sfa-1, Branchpoint-bridging protein in Caenorhabditis elegans

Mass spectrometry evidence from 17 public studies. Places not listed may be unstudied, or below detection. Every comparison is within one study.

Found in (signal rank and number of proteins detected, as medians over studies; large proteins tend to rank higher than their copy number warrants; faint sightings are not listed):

gonad: no. 1500 of 2500 (1 study)
whole organism: no. 2200 of 4100 (6 studies, 410 to 2800)
whole animal: no. 2600 of 5000 (3 studies, 2400 to 2900)
whole body: no. 2800 of 5100 (3 studies, 2800 to 2900)
young adult: no. 2900 of 5200 (2 studies, 2600 to 3100)

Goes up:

whole adult C. elegans worms; day 5 vs day 1 of adulthood, wild type: 2.1-fold (n=4)

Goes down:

single whole adult Caenorhabditis elegans worms; adult day 5 vs adult day 1: 1.8-fold (n=11)

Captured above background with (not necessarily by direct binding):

streptavidin pull-downs of biotinylated proteins from whole Caenorhabditis elegans animals; DAF-16::TurboID pull-down vs control line pull-down, wild-type background: quantified only in DAF-16 wild type (n=3)
streptavidin pull-downs of biotinylated proteins from whole Caenorhabditis elegans animals; DAF-16::TurboID pull-down in daf-2(e1370) vs control line pull-down: quantified only in DAF-16 daf-2 (n=3)

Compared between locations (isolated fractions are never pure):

Caenorhabditis elegans; gonad vs intestine, tissue pooled from five worms: 3.4-fold higher (n=4)